**Gp150 Gp150, isoform D in Drosophila melanogaster [Q8MLT4]**

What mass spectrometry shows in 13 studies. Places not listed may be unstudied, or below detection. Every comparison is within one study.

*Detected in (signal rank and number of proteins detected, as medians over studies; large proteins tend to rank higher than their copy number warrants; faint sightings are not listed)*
* S2R+ cells: rank 740 of 4200 (1 study)
* head: rank 1400 of 5300 (3 studies, 1000 to 3600)
* prepupa: rank 1800 of 6900 (1 study)
* midgut: rank 1400 of 2400 (1 study)
* whole body: rank 2100 of 4300 (2 studies, 500 to 3700)
* testis: rank 2700 of 5700 (1 study)
* larva: rank 2600 of 5100 (2 studies, 2500 to 2700)

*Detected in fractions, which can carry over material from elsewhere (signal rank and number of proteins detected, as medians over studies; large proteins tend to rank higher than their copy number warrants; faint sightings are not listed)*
* S2 cells, lipid droplets: rank 190 of 4100 (1 study)
* L2-4 cells, final pellet: rank 220 of 3300 (1 study)
* L2-4 cells, soluble nuclear extract: rank 660 of 3800 (1 study)
* L2-4 cells, cytoplasm: rank 760 of 3300 (1 study)
* L2-4 cells, chromatin: rank 990 of 3400 (1 study)

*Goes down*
* dissected guts of adult male Drosophila melanogaster; P. entomophila infection (6 h) vs uninfected: 2.7× (n=5)
* dissected guts of adult male Drosophila melanogaster; P. entomophila infection (16 h) vs uninfected: 2.6× (n=5)
* dissected guts of adult female Drosophila melanogaster; P. entomophila infection (16 h) vs uninfected: 1.9× (n=5)

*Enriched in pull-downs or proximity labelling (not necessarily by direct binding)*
* NeutrAvidin pull-downs of biotinylated proteins from fat body of Drosophila melanogaster larvae 6 h after wing imaginal disc ablation; Golgi Mgat2-TurboID vs lacZ without TurboID: quantified only in Golgi Mgat2-TurboID (n=3)
* NeutrAvidin pull-downs of biotinylated proteins from fat body of Drosophila melanogaster larvae 0 h after wing imaginal disc ablation; Golgi Mgat2-TurboID vs cytosolic V5-TurboID labeling: quantified only in Golgi Mgat2-TurboID (n=3)
* NeutrAvidin pull-downs of biotinylated proteins from fat body of Drosophila melanogaster larvae 0 h after wing imaginal disc ablation; Golgi Mgat2-TurboID vs lacZ without TurboID: quantified only in Golgi Mgat2-TurboID (n=3)
* NeutrAvidin pull-downs of biotinylated proteins from fat body of non-ablated Drosophila melanogaster larvae, sampled at the 0 h time point; Golgi Mgat2-TurboID vs lacZ without TurboID: 12× (n=3)
* NeutrAvidin pull-downs of biotinylated proteins from fat body of non-ablated Drosophila melanogaster larvae, sampled at the 6 h time point; Golgi Mgat2-TurboID vs lacZ without TurboID: quantified only in Golgi Mgat2-TurboID (n=3)